# Dihydrolipoyl dehydrogenase (LOC100501719) in Zea mays

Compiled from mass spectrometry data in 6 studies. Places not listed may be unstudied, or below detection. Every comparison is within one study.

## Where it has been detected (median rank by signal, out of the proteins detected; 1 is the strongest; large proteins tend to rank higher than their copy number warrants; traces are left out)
- root (Zea mays with Herbaspirillum seropedicae); rank 180 of 1000 (1 study)
- root; rank 480 of 1600 (4 studies, 370 to 1300)
- leaf; rank 600 of 1500 (3 studies, 490 to 750)

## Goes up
- leaves of popcorn maize seedlings of the osmotic-sensitive inbred line 1877-3 | PEG osmotic stress vs control in sensitive line | 1.6x (n=3)